## Bos taurus DNAJC5 – DnaJ homolog subfamily C member 5 [Q29455]

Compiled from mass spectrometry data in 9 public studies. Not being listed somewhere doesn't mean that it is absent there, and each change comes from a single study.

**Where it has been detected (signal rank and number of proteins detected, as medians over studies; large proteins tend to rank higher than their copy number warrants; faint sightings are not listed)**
- anterior pituitary	no. 620 of 3800 (1 study)
- granulosa cells	no. 660 of 4100 (1 study)
- cerebral cortex	no. 520 of 1200 (1 study)
- myoblasts	no. 1100 of 4800 (1 study)
- sperm	no. 770 of 1700 (1 study)
- blastocyst	no. 880 of 2000 (1 study)
- testis	no. 1600 of 4400 (1 study)
- 4-6 cell embryo	no. 1100 of 1600 (1 study)
- kidney	no. 2600 of 5200 (1 study)

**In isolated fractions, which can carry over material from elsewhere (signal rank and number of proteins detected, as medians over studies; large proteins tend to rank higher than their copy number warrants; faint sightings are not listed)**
- rod outer segments, membranes	no. 160 of 2900 (1 study)
- seminal plasma, extracellular vesicles	no. 120 of 1800 (1 study)